## Ras association domain-containing protein 3 (RASSF3) in Homo sapiens

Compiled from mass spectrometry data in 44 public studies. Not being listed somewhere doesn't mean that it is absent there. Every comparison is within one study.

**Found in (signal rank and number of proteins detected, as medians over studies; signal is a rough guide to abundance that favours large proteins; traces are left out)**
neutrophils; rank 2600 of 5000 (1 study)
IMR-90 cells; rank 3900 of 8800 (1 study)
placenta barrier model; rank 3500 of 7000 (1 study)
LNCaP AI cells; rank 3500 of 6700 (1 study)
melanoma cells; rank 3900 of 7400 (1 study)
A549 cells; rank 4300 of 8000 (4 studies, 4100 to 6000)
LNCaP cells; rank 4200 of 7700 (2 studies, 3200 to 5300)
HAP1 cells; rank 4100 of 7100 (2 studies, 3500 to 4800)
LM2 cells; rank 4200 of 7100 (1 study)
KYSE-270 cells; rank 4700 of 8300 (1 study)
K029A cells; rank 4200 of 6600 (1 study)
induced pluripotent stem cells; rank 4400 of 7200 (1 study)
PANC-1 cells; rank 4800 of 8500 (2 studies, 4100 to 5500)
HT-1080 cells; rank 4900 of 8900 (1 study)
HEK293 cells; rank 5500 of 11000 (1 study)
HT-29 cells; rank 4600 of 6800 (1 study)
ARPE-19 cells; rank 5200 of 8300 (1 study)
embryonic stem cells; rank 5600 of 8900 (1 study)
A549 cells (Homo sapiens with Influenza A virus); rank 5500 of 8800 (2 studies, 5200 to 5900)
CD4+ T cells; rank 5200 of 7700 (1 study)
HFFF-TERT fibroblasts (Homo sapiens with Human betaherpesvirus 5); rank 5400 of 7800 (1 study)
LS180 cells; rank 6400 of 11000 (1 study)
MDA-MB-468 cells; rank 6500 of 11000 (1 study)
SH-SY5Y cells; rank 6200 of 9400 (1 study)
HCT116 cells; rank 6800 of 11000 (1 study)
SK-MEL-28 cells; rank 7100 of 11000 (1 study)

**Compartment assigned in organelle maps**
cytosol; NCI-H2009 cells
ribosome; SGBS adipocytes

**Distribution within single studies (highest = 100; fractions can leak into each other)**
autonomic ganglia cancer cell lines 100, pleura cancer cell lines 97, skin cancer cell lines 86, soft tissue cancer cell lines 67, down to biliary tract cancer cell lines 29
BT-549 cells 100, HCC1954 cells 78, MCF7 cells 74, HCC70 cells 67, down to SK-BR-3 cells 31
BT-20 cells 100, HCC1143 cells 94, CAL-51 cells 68, MCF7 cells 65, down to MDA-MB-157 cells 51
KYSE-270 cells 100, COR-L24 cells 8, SU.86.86 cells 6

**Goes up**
22Rv1 prostate cancer cells vs benign RWPE-1 cells, both in MEM — human 22Rv1 prostate cancer cells vs human RWPE-1 benign prostate epithelial cells — quantified only in 22Rv1 (n=3)
BRG1 knockout after 8 months vs early time point — human HCT116 colorectal cancer cells — 1.5x (n=2)
MLN4924 (2 µM, 6 h) vs DMSO — human HEK293T cells — quantified only in MLN4924 6 h (n=3)
MLN4924 (2 µM, 24 h) vs DMSO — human HEK293T cells — quantified only in MLN4924 24 h (n=3)
MG132 (from 2 h after infection) vs no MG132, in vaccinia virus infection at 12 h — human HFFF-TERT fibroblasts — 2.3x (n=3)
DMAG-17 (3 days) vs untreated — proliferative early-passage human IMR90 lung fibroblasts — 3.8x (n=3)
hydrogen peroxide (2 h, lysed 24 h later) vs untreated — proliferative early-passage human IMR90 lung fibroblasts — 2x (n=3)
LNCaP prostate cancer cells vs benign RWPE-1 cells, both in MEM — human LNCaP prostate cancer cells vs human RWPE-1 benign prostate epithelial cells — quantified only in LNCaP (n=3)
hypoxia vs normoxia, both at pH 6.4 — human SW1222 colorectal cancer cells — 1.7x (n=3)
acidic pH 6.4 vs pH 7.4, both in hypoxia — human SW1222 colorectal cancer cells — 2.1x (n=3)
1 nM R1881 for 28 h vs DMSO — human VCaP prostate cancer cells after 2 days in hormone-deprived medium — 2x (n=3)

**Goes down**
A. baumannii outer membrane vesicles (100 μg/ml, 3 h) vs PBS — human A549 lung epithelial cells — 1.7x (n=5)
alpha variant SARS-CoV-2 (3 days) vs not infected — human Calu-3 lung adenocarcinoma cells — 1.3x (n=3)
covalent PIN1 inhibitor CL41 vs DMSO — cultured human cells — 1.8x (n=2)
embryoid bodies vs iPSCs — embryoid bodies differentiated from human hi12 iPSCs vs human hi12 induced pluripotent stem cells — 2.4x (n=3)
embryoid body differentiation vs undifferentiated stem cells — embryoid bodies differentiated from human H9 embryonic stem cells vs human H9 embryonic stem cells — 1.4x (n=3)
embryoid body differentiation vs undifferentiated stem cells — embryoid bodies differentiated from human HS980 embryonic stem cells vs human HS980 embryonic stem cells — 1.9x (n=3)
auxin-induced UPF1 depletion (24 h) vs DMSO — human HCT116 cells with auxin-inducible degron-tagged UPF1 — 2.2x (n=4)
day 1 vs day 0 of neuronal differentiation — H9 human embryonic stem cells differentiating into induced neurons by NGN2 induction — 1.3x (n=2)
day 2 vs day 0 of neuronal differentiation — H9 human embryonic stem cells differentiating into induced neurons by NGN2 induction — 1.4x (n=2)
day 4 vs day 0 of neuronal differentiation — H9 human embryonic stem cells differentiating into induced neurons by NGN2 induction — 2.4x (n=2)
day 6 vs day 0 of neuronal differentiation — H9 human embryonic stem cells differentiating into induced neurons by NGN2 induction — 1.8x (n=2); this study has 3 more such comparisons
day 17 of differentiation vs day 0 — human induced pluripotent stem cells differentiated into keratinocytes in culture — 2x (n=5)
chronic BRAF-inhibitor resistant vs parental, both DMSO-treated — human K029A melanoma cells — 2.8x (n=3)
compound T (48 h) vs DMSO — human LNCaP cells — 2.2x (n=3)
palbociclib (24 h) vs DMSO — human MM.1S multiple myeloma cells — 1.5x (n=2)
IFN-γ (24 h) vs no IFN-γ, both with negative control siRNA — human NCI-H1944 lung adenocarcinoma cells — 1.4x (n=3)
IFN-γ (48 h) vs no IFN-γ, both with negative control siRNA — human NCI-H1944 lung adenocarcinoma cells — 1.5x (n=3)

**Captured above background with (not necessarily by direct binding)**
p62 pull-down vs IgG control, untreated cells — anti-p62 immunoprecipitates from human A549 cells vs IgG control immunoprecipitates from human A549 cells — quantified only in p62 IP untreated (n=4)
PLK1-3HA pull-down vs control pull-down — anti-HA pull-downs from human cultured cells arrested in mitosis with nocodazole and treated with BI-2536 — quantified only in PLK1-3HA (n=6)

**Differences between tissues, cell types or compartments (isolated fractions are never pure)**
nucleus vs cytosol, resting cells — Homo sapiens CD4+ T cells — 2.8x lower (n=3)